== yjcE Uncharacterized Na(+)/H(+) exchanger YjcE, Escherichia coli [P32703] ==

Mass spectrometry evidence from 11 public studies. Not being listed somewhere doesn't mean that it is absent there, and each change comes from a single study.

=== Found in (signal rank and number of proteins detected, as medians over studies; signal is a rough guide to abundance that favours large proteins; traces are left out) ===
* biofilm: rank 1100 of 2100 (2 studies, 690 to 1600)
* cultured cells: rank 1300 of 2200 (5 studies, 790 to 1700)

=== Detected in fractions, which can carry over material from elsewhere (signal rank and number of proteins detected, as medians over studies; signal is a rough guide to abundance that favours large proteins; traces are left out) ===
* cultured cells, membrane vesicles, gradient fraction 4: rank 280 of 2000 (1 study)
* cultured cells, protein aggregates: rank 360 of 2400 (1 study)
* cultured cells, membrane vesicles, gradient fraction 5: rank 360 of 2000 (1 study)
* cultured cells, membrane vesicles, gradient fraction 3: rank 330 of 1600 (1 study)
* cultured cells, membrane vesicles, gradient fraction 6: rank 490 of 2000 (1 study)
* cultured cells, membranes: rank 540 of 2000 (1 study)

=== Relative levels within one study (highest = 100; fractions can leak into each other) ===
* fractions of cultured cells: membrane vesicles, gradient fraction 4 100, membrane vesicles, gradient fraction 3 73, membrane vesicles, gradient fraction 5 72, membrane vesicles, gradient fraction 6 50, down to membrane vesicles 25
* fractions of cultured cells: Tris/Triton X-100-soluble fraction 100, Tris/SDS-soluble fraction 19

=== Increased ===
* Escherichia coli K-12 MG1655 cells grown in Gutnick minimal medium and nitrogen-starved for 24 h; hfq deletion vs wild type: 1.7× (n=3)
* Escherichia coli ATCC 25922 grown to early stationary phase in Mueller-Hinton broth; nitroxoline-resistant mutant M7 vs wild type: 1.6× (n=4)

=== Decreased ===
* Escherichia coli BW25113 cells grown in Mueller Hinton broth, exponential phase; tolC ybjP double deletion vs wild type, exponential phase: 1.6× (n=3)

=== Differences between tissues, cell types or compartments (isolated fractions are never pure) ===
* Escherichia coli K-12 MG1655 cells grown in LB to early stationary phase; Tris/Triton X-100-soluble fraction vs Tris-soluble fraction: quantified only in Triton-soluble (n=3)